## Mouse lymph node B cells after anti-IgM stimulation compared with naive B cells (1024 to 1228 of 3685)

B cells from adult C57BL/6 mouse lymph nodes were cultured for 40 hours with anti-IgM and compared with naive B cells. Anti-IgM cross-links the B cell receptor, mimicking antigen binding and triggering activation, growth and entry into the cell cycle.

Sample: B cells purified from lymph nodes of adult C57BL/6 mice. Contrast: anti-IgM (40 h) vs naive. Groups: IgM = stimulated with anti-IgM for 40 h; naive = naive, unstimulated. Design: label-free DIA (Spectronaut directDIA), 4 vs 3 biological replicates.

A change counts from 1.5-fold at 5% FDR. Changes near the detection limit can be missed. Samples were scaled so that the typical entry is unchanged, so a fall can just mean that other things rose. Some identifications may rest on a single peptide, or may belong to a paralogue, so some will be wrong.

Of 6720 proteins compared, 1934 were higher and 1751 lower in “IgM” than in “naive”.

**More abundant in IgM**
Trim32 (E3 ubiquitin-protein ligase TRIM32) [Q8CH72]: 3.8-fold, 4/4 agree; Znhit2 (Zinc finger HIT domain-containing protein 2) [Q9QY66]: 3.8-fold, 4/4 agree; Kdm5c (Lysine-specific demethylase 5C) [P41230]: 3.8-fold, 4/4 agree; Esf1 (ESF1 homolog) [Q3V1V3]: 3.8-fold, 4/4 agree; Usp36 (Ubiquitin carboxyl-terminal hydrolase 36) [B1AQJ2]: 3.8-fold, 4/4 agree; Grpel2 (GrpE protein homolog 2, mitochondrial) [O88396]: 3.7-fold, 4/4 agree; Pam16 (Mitochondrial import inner membrane translocase subunit TIM16) [Q9CQV1]: 3.7-fold, 4/4 agree; Ankrd49 (Ankyrin repeat domain-containing protein 49) [Q8VE42]: 3.7-fold, 4/4 agree; Tns3 (Tensin-3) [Q5SSZ5]: 3.7-fold, 4/4 agree; Uqcc1 (Ubiquinol-cytochrome c reductase complex assembly factor 1) [Q9CWU6]: 3.7-fold, 4/4 agree; Thada (tRNA (32-2'-O)-methyltransferase regulator THADA) [A8C756]: 3.7-fold, 4/4 agree; Ppfibp2 (Liprin-beta-2) [O35711]: 3.7-fold, 4/4 agree; Cnot4 (CCR4-NOT transcription complex subunit 4) [Q8BT14]: 3.7-fold, 4/4 agree.
Rwdd4 (RWD domain-containing protein 4) [Q9CPR1]: 3.7-fold, 4/4 agree; Gigyf2 (GRB10-interacting GYF protein 2) [Q6Y7W8]: 3.7-fold, 4/4 agree; Mtmr14 (Phosphatidylinositol-3,5-bisphosphate 3-phosphatase MTMR14) [Q8VEL2]: 3.7-fold, 4/4 agree; Rps14 (Small ribosomal subunit protein uS11) [P62264]: 3.7-fold, 4/4 agree; Rps27 (Small ribosomal subunit protein eS27) [Q6ZWU9]: 3.7-fold, 4/4 agree; Ece1 (Endothelin-converting enzyme 1) [Q4PZA2]: 3.7-fold, 4/4 agree; Rps6ka1 (Ribosomal protein S6 kinase alpha-1) [P18653]: 3.7-fold, 4/4 agree; Txn2 (Thioredoxin, mitochondrial) [P97493]: 3.7-fold, 4/4 agree; Rps6kc1 (Ribosomal protein S6 kinase delta-1) [Q8BLK9]: 3.7-fold, 2/2 agree; Ctsb (Cathepsin B) [P10605]: 3.7-fold, 4/4 agree; Uqcc2 (Ubiquinol-cytochrome c reductase complex assembly factor 2) [Q9CQY6]: 3.7-fold, 4/4 agree; Amfr (E3 ubiquitin-protein ligase AMFR) [Q9R049]: 3.7-fold, 4/4 agree; Tubb5 (Tubulin beta-5 chain) [P99024]: 3.7-fold, 4/4 agree.
Caprin1 (Caprin-1) [Q60865]: 3.7-fold, 4/4 agree; Naa20 (N-alpha-acetyltransferase 20) [P61600]: 3.7-fold, 4/4 agree; Lonp2 (Lon protease homolog 2, peroxisomal) [Q9DBN5]: 3.7-fold, 4/4 agree; Ngrn (Neugrin) [Q99KS2]: 3.6-fold, 4/4 agree; Lamtor5 (Ragulator complex protein LAMTOR5) [Q9D1L9]: 3.6-fold, 4/4 agree; Larp1 (La-related protein 1) [Q6ZQ58]: 3.6-fold, 4/4 agree; H2ax (Histone H2AX) [P27661]: 3.6-fold, 4/4 agree; Rps2 (Small ribosomal subunit protein uS5) [P25444]: 3.6-fold, 4/4 agree; Pfdn5 (Prefoldin subunit 5) [Q9WU28]: 3.6-fold, 4/4 agree; Tubb2a (Tubulin beta-2A chain) [Q7TMM9]: 3.6-fold, 4/4 agree; Ankrd17 (Ankyrin repeat domain-containing protein 17) [Q99NH0]: 3.6-fold, 4/4 agree; Zng1 (Zinc-regulated GTPase metalloprotein activator 1) [Q8VEH6]: 3.6-fold, 4/4 agree; Mrpl32 (Large ribosomal subunit protein bL32m) [Q9DCI9]: 3.6-fold, 4/4 agree.
Stub1 (E3 ubiquitin-protein ligase CHIP) [Q9WUD1]: 3.6-fold, 4/4 agree; Ktn1 (Kinectin) [Q61595]: 3.6-fold, 4/4 agree; Rpl15 (Large ribosomal subunit protein eL15) [Q9CZM2]: 3.6-fold, 4/4 agree; Lrrc40 (Leucine-rich repeat-containing protein 40) [Q9CRC8]: 3.6-fold, 4/4 agree; Ppa1 (Inorganic pyrophosphatase) [Q9D819]: 3.6-fold, 4/4 agree; Eef1g (Elongation factor 1-gamma) [Q9D8N0]: 3.6-fold, 4/4 agree; Dgcr8 (Microprocessor complex subunit DGCR8) [Q9EQM6]: 3.6-fold, 4/4 agree; Cox15 (Heme A synthase COX15) [Q8BJ03]: 3.6-fold, 4/4 agree; Lnpk (Endoplasmic reticulum junction formation protein lunapark) [Q7TQ95]: 3.5-fold, 4/4 agree; Odf2l (Protein BCAP) [Q9D478]: 3.5-fold, 4/4 agree; Tjp3 (Tight junction protein ZO-3) [Q9QXY1]: 3.5-fold, 3/3 agree; Bpnt2 (Golgi-resident adenosine 3',5'-bisphosphate 3'-phosphatase) [Q80V26]: 3.5-fold, 4/4 agree; Psmg2 (Proteasome assembly chaperone 2) [Q9EST4]: 3.5-fold, 4/4 agree.
Cars1 (Cysteine--tRNA ligase, cytoplasmic) [Q9ER72]: 3.5-fold, 4/4 agree; Vcpkmt (Protein N-lysine methyltransferase METTL21D) [Q8C436]: 3.5-fold, 4/4 agree; Pdf (Peptide deformylase, mitochondrial) [S4R2K0]: 3.5-fold, 4/4 agree; Arid3a (AT-rich interactive domain-containing protein 3A) [Q62431]: 3.5-fold, 4/4 agree; Tmem256 (Transmembrane protein 256) [Q5F285]: 3.5-fold, 4/4 agree; Dnajc24 (DnaJ homolog subfamily C member 24) [Q91ZF0]: 3.5-fold, 4/4 agree; Atpaf2 (ATP synthase mitochondrial F1 complex assembly factor 2) [Q91YY4]: 3.5-fold, 4/4 agree; Larp4b (La-related protein 4B) [Q6A0A2]: 3.5-fold, 4/4 agree; Ncoa7 (Nuclear receptor coactivator 7) [Q6DFV7]: 3.5-fold, 4/4 agree; Ubn2 (Ubinuclein-2) [Q80WC1]: 3.5-fold, 4/4 agree; Rab11fip1 (Rab11 family-interacting protein 1) [Q9D620]: 3.5-fold, 4/4 agree; Nedd4 (E3 ubiquitin-protein ligase NEDD4) [P46935]: 3.5-fold, 4/4 agree; Psme3 (Proteasome activator complex subunit 3) [P61290]: 3.5-fold, 4/4 agree.
Nip7 (60S ribosome subunit biogenesis protein NIP7 homolog) [Q9CXK8]: 3.4-fold, 4/4 agree; Acsl4 (Long-chain-fatty-acid--CoA ligase 4) [Q9QUJ7]: 3.4-fold, 4/4 agree; Rps8 (Small ribosomal subunit protein eS8) [P62242]: 3.4-fold, 4/4 agree; Ipo11 (Importin-11) [Q8K2V6]: 3.4-fold, 4/4 agree; Iars1 (Isoleucine--tRNA ligase, cytoplasmic) [Q8BU30]: 3.4-fold, 4/4 agree; Gemin4 (Q3Gem-associated protein 4) [Q3URX8]: 3.4-fold, 4/4 agree; Bicd2 (Protein bicaudal D homolog 2) [Q921C5]: 3.4-fold, 4/4 agree; Hbs1l (HBS1-like protein) [Q69ZS7]: 3.4-fold, 4/4 agree; Stat5a (Signal transducer and activator of transcription 5A) [P42230]: 3.4-fold, 4/4 agree; Hdlbp (Vigilin) [Q8VDJ3]: 3.4-fold, 4/4 agree; Srpk1 (SRSF protein kinase 1) [O70551]: 3.4-fold, 4/4 agree; Rps6 (Small ribosomal subunit protein eS6) [P62754]: 3.4-fold, 4/4 agree; Fabp5 (Fatty acid-binding protein 5) [Q05816]: 3.4-fold, 4/4 agree.
Fubp3 (A2Far upstream element (FUSE) binding protein 3) [A2AJ72]: 3.4-fold, 4/4 agree; Smn1 (Survival motor neuron protein) [P97801]: 3.4-fold, 4/4 agree; Ipo5 (Importin-5) [Q8BKC5]: 3.4-fold, 4/4 agree; Znf281 (Zinc finger protein 281) [Q99LI5]: 3.4-fold, 4/4 agree; Ccnh (Cyclin-H) [Q61458]: 3.4-fold, 4/4 agree; Mrps10 (Small ribosomal subunit protein uS10m) [Q80ZK0]: 3.4-fold, 4/4 agree; Kpna3 (Importin subunit alpha-4) [O35344]: 3.4-fold, 4/4 agree; Rps9 (Small ribosomal subunit protein uS4) [Q6ZWN5]: 3.4-fold, 4/4 agree; Polr1d (DNA-directed RNA polymerases I and III subunit RPAC2) [P97304]: 3.4-fold, 4/4 agree; Uri1 (Unconventional prefoldin RPB5 interactor) [Q3TLD5]: 3.4-fold, 4/4 agree; Polr1b (DNA-directed RNA polymerase I subunit RPA2) [P70700]: 3.4-fold, 4/4 agree; Mutyh (Adenine DNA glycosylase) [Q99P21]: 3.4-fold, 3/3 agree; Mrps15 (Small ribosomal subunit protein uS15m) [Q9DC71]: 3.4-fold, 4/4 agree.
Ipo4 (Importin-4) [Q8VI75]: 3.4-fold, 4/4 agree; Nob1 (RNA-binding protein NOB1) [Q8BW10]: 3.4-fold, 4/4 agree; Map4k5 (Mitogen-activated protein kinase kinase kinase kinase 5) [Q8BPM2]: 3.3-fold, 4/4 agree; Slc30a1 (Proton-coupled zinc antiporter SLC30A1) [Q60738]: 3.3-fold, 3/3 agree; Pa2g4 (Proliferation-associated protein 2G4) [P50580]: 3.3-fold, 4/4 agree; Rbis (Ribosomal biogenesis factor) [Q0VG62]: 3.3-fold, 4/4 agree; Ucp2 (Dicarboxylate carrier UCP2) [P70406]: 3.3-fold, 4/4 agree; Mettl13 (eEF1A lysine and N-terminal methyltransferase) [Q91YR5]: 3.3-fold, 4/4 agree; Eif3j2 (Eukaryotic translation initiation factor 3 subunit J-B) [Q66JS6]: 3.3-fold, 4/4 agree; Rad18 (E3 ubiquitin-protein ligase RAD18) [Q9QXK2]: 3.3-fold, 4/4 agree; Rpl8 (Large ribosomal subunit protein uL2) [P62918]: 3.3-fold, 4/4 agree; Sac3d1 (SAC3 domain-containing protein 1) [A6H687]: 3.3-fold, 4/4 agree.

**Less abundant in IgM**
Arhgap26 (Rho GTPase-activating protein 26) [Q6ZQ82]: 4.1-fold, 4/4 agree; Szt2 (KICSTOR complex protein SZT2) [A2A9C3]: 4.1-fold, 3/3 agree; Sharpin (Sharpin) [Q91WA6]: 4.1-fold, 4/4 agree; Rps6ka4 (Ribosomal protein S6 kinase alpha-4) [Q9Z2B9]: 4.1-fold, 4/4 agree; Znf865 (Zinc finger protein 865) [Q3U3I9]: 4.1-fold, 4/4 agree; Ano10 (Anoctamin-10) [Q8BH79]: 4.1-fold, 4/4 agree; Il4r (Interleukin-4 receptor subunit alpha) [P16382]: 4.1-fold, 4/4 agree; Dffa (DNA fragmentation factor subunit alpha) [O54786]: 4.1-fold, 4/4 agree; Serping1 (Plasma protease C1 inhibitor) [P97290]: 4.1-fold, 4/4 agree; Acp6 (Lysophosphatidic acid phosphatase type 6) [Q8BP40]: 4.1-fold, 4/4 agree; Itpkb (B2Kinase) [B2RXC2]: 4.1-fold, 4/4 agree; N4bp1 (NEDD4-binding protein 1) [Q6A037]: 4.1-fold, 4/4 agree.
Setdb2 (Histone-lysine N-methyltransferase SETDB2) [Q8C267]: 4.1-fold, 4/4 agree; Myadm (Myeloid-associated differentiation marker) [O35682]: 4.1-fold, 4/4 agree; Ing1 (Inhibitor of growth protein 1) [Q9QXV3]: 4.1-fold, 4/4 agree; Ptk2 (Focal adhesion kinase 1) [P34152]: 4.1-fold, 3/3 agree; C3 (Complement C3) [P01027]: 4.1-fold, 4/4 agree; Ikzf3 (Zinc finger protein Aiolos) [O08900]: 4-fold, 4/4 agree; Xpc (DNA repair protein complementing XP-C cells homolog) [P51612]: 4-fold, 4/4 agree; Itih2 (Inter-alpha-trypsin inhibitor heavy chain H2) [Q61703]: 4-fold, 4/4 agree; Matk (Megakaryocyte-associated tyrosine-protein kinase) [P41242]: 4-fold, 4/4 agree; Cant1 (Soluble calcium-activated nucleotidase 1) [Q8VCF1]: 4-fold, 2/2 agree; Polm (DNA-directed DNA/RNA polymerase mu) [Q9JIW4]: 4-fold, 3/3 agree; Bicra (BRD4-interacting chromatin-remodeling complex-associated protein) [F8VPZ9]: 4-fold, 4/4 agree.
Mthfs (5-formyltetrahydrofolate cyclo-ligase) [Q9D110]: 4-fold, 4/4 agree; H2-Eb1 (H-2 class II histocompatibility antigen, E-B beta chain) [P04230]: 4-fold, 4/4 agree; Blvrb (Flavin reductase (NADPH)) [Q923D2]: 4-fold, 4/4 agree; Serpinb6 (Serpin B6) [Q60854]: 4-fold, 2/2 agree; Alb (Albumin) [P07724]: 4-fold, 4/4 agree; Sfxn2 (Sideroflexin-2) [Q925N2]: 4-fold, 4/4 agree; Unc13d (Protein unc-13 homolog D) [B2RUP2]: 3.9-fold, 4/4 agree; Thap12 (52 kDa repressor of the inhibitor of the protein kinase) [Q9CUX1]: 3.9-fold, 4/4 agree; Hmgb3 (High mobility group protein B3) [O54879]: 3.9-fold, 4/4 agree; Hp1bp3 (Heterochromatin protein 1-binding protein 3) [Q3TEA8]: 3.9-fold, 4/4 agree; Rmnd1 (Required for meiotic nuclear division protein 1 homolog) [Q8CI78]: 3.9-fold, 3/3 agree; Znf574 (Zinc finger protein 574) [Q8BY46]: 3.9-fold, 4/4 agree.
Cd22 (B-cell receptor CD22) [P35329]: 3.9-fold, 4/4 agree; Pdcd7 (Programmed cell death protein 7) [Q9WTY1]: 3.9-fold, 3/3 agree; Fah (Fumarylacetoacetase) [P35505]: 3.9-fold, 4/4 agree; Ppp1r21 (Protein phosphatase 1 regulatory subunit 21) [Q3TDD9]: 3.9-fold, 4/4 agree; Gimap4 (GTPase IMAP family member 4) [Q99JY3]: 3.9-fold, 4/4 agree; Camk1d (Calcium/calmodulin-dependent protein kinase type 1D) [Q8BW96]: 3.9-fold, 4/4 agree; Fchsd2 (F-BAR and double SH3 domains protein 2) [Q3USJ8]: 3.9-fold, 4/4 agree; Rfx5 (DNA-binding protein Rfx5) [Q9JL61]: 3.9-fold, 4/4 agree; Kynu (Kynureninase) [Q9CXF0]: 3.9-fold, 4/4 agree; Pcyox1 (Prenylcysteine oxidase 1) [Q9CQF9]: 3.9-fold, 4/4 agree; Osbpl5 (Oxysterol-binding protein-related protein 5) [Q9ER64]: 3.9-fold, 4/4 agree; Zfand1 (AN1-type zinc finger protein 1) [Q8BFR6]: 3.9-fold, 4/4 agree.
Cybc1 (Cytochrome b-245 chaperone 1) [Q3TYS2]: 3.9-fold, 4/4 agree; Dapk3 (Death-associated protein kinase 3) [O54784]: 3.9-fold, 4/4 agree; Ulk3 (Serine/threonine-protein kinase ULK3) [Q3U3Q1]: 3.9-fold, 4/4 agree; Slc37a2 (Glucose-6-phosphate exchanger SLC37A2) [Q9WU81]: 3.9-fold, 2/2 agree; Arhgap15 (Rho GTPase-activating protein 15) [Q811M1]: 3.9-fold, 4/4 agree; Cnrip1 (CB1 cannabinoid receptor-interacting protein 1) [Q5M8N0]: 3.9-fold, 4/4 agree; Arhgef11 (Q68Rho guanine nucleotide exchange factor (GEF) 11) [Q68FM7]: 3.8-fold, 4/4 agree; H1-0 (Histone H1.0) [P10922]: 3.8-fold, 4/4 agree; Sephs2 (Selenide, water dikinase 2) [P97364]: 3.8-fold, 4/4 agree; Pitpnm2 (Membrane-associated phosphatidylinositol transfer protein 2) [Q6ZPQ6]: 3.8-fold, 2/2 agree; Clcn7 (H(+)/Cl(-) exchange transporter 7) [O70496]: 3.8-fold, 4/4 agree; Gimap8 (GTPase IMAP family member 8) [Q75N62]: 3.8-fold, 4/4 agree.
Klhl14 (Kelch-like protein 14) [Q69ZK5]: 3.8-fold, 4/4 agree; Tmppe (D3Transmembrane protein with metallophosphoesterase domain) [D3Z286]: 3.8-fold, 4/4 agree; Sema4d (Semaphorin-4D) [O09126]: 3.8-fold, 4/4 agree; Abi3 (ABI gene family member 3) [Q8BYZ1]: 3.8-fold, 4/4 agree; Atp6v0c (V-type proton ATPase 16 kDa proteolipid subunit c) [P63082]: 3.8-fold, 4/4 agree; Gpd1l (Glycerol-3-phosphate dehydrogenase 1-like protein) [Q3ULJ0]: 3.8-fold, 4/4 agree; Spice1 (Spindle and centriole-associated protein 1) [Q8C804]: 3.8-fold, 4/4 agree; Parp3 (Protein mono-ADP-ribosyltransferase PARP3) [Q3ULW8]: 3.8-fold, 4/4 agree; Comp (Cartilage oligomeric matrix protein) [Q9R0G6]: 3.8-fold, 2/2 agree; Pecam1 (Platelet endothelial cell adhesion molecule) [Q08481]: 3.8-fold, 4/4 agree; Cntrob (Centrobin) [Q8CB62]: 3.8-fold, 3/3 agree; Trim14 (Tripartite motif-containing protein 14) [Q8BVW3]: 3.8-fold, 4/4 agree.
Parp10 (Protein mono-ADP-ribosyltransferase PARP10) [Q8CIE4]: 3.8-fold, 4/4 agree; F2 (Prothrombin) [P19221]: 3.7-fold, 4/4 agree; Smap2 (Stromal membrane-associated protein 2) [Q7TN29]: 3.7-fold, 4/4 agree; Fn3krp (Ketosamine-3-kinase) [Q8K274]: 3.7-fold, 4/4 agree; Bin1 (Myc box-dependent-interacting protein 1) [O08539]: 3.7-fold, 4/4 agree; Gimap6 (GTPase IMAP family member 6) [Q8K349]: 3.7-fold, 4/4 agree; Shfl (Shiftless antiviral inhibitor of ribosomal frameshifting protein homolog) [Q8CAK3]: 3.7-fold, 4/4 agree; Abhd17b (Alpha/beta hydrolase domain-containing protein 17B) [Q7M759]: 3.7-fold, 4/4 agree; Trappc14 (Trafficking protein particle complex subunit 14) [Q3UTZ3]: 3.7-fold, 4/4 agree; Gsn (Gelsolin) [P13020]: 3.7-fold, 4/4 agree; Fkbp11 (Peptidyl-prolyl cis-trans isomerase FKBP11) [Q9D1M7]: 3.7-fold, 4/4 agree; Acsf2 (Medium-chain acyl-CoA ligase ACSF2, mitochondrial) [Q8VCW8]: 3.7-fold, 4/4 agree.
Fgd2 (FYVE, RhoGEF and PH domain-containing protein 2) [Q8BY35]: 3.7-fold, 4/4 agree; Ferry3 (FERRY endosomal RAB5 effector complex subunit 3) [Q91YN0]: 3.7-fold, 4/4 agree; Oas1a (2'-5'-oligoadenylate synthase 1A) [P11928]: 3.7-fold, 4/4 agree; Nipsnap2 (Protein NipSnap homolog 2) [O55126]: 3.7-fold, 4/4 agree; Aldh4a1 (Delta-1-pyrroline-5-carboxylate dehydrogenase, mitochondrial) [Q8CHT0]: 3.6-fold, 4/4 agree; Cdipt (CDP-diacylglycerol--inositol 3-phosphatidyltransferase) [Q8VDP6]: 3.6-fold, 4/4 agree; Ogg1 (N-glycosylase/DNA lyase) [O08760]: 3.6-fold, 4/4 agree; Wdr47 (WD repeat-containing protein 47) [Q8CGF6]: 3.6-fold, 4/4 agree; Dennd2d (DENN domain-containing protein 2D) [Q91VV4]: 3.6-fold, 4/4 agree; Acad10 (Acyl-CoA dehydrogenase family member 10) [Q8K370]: 3.6-fold, 4/4 agree; Pgm2 (Phosphopentomutase) [Q7TSV4]: 3.6-fold, 4/4 agree; Sirt7 (NAD-dependent protein deacetylase sirtuin-7) [Q8BKJ9]: 3.6-fold, 4/4 agree.
Fam32a (Protein FAM32A) [Q9CR80]: 3.6-fold, 4/4 agree; H2-DMb1 (Class II histocompatibility antigen, M beta 1 chain) [P35737]: 3.6-fold, 4/4 agree; Gbp5 (Guanylate-binding protein 5) [Q8CFB4]: 3.6-fold, 4/4 agree; Irf2 (Interferon regulatory factor 2) [P23906]: 3.6-fold, 4/4 agree; Prkrip1 (PRKR-interacting protein 1) [Q9CWV6]: 3.6-fold, 4/4 agree; Kcnab2 (Voltage-gated potassium channel subunit beta-2) [P62482]: 3.6-fold, 4/4 agree.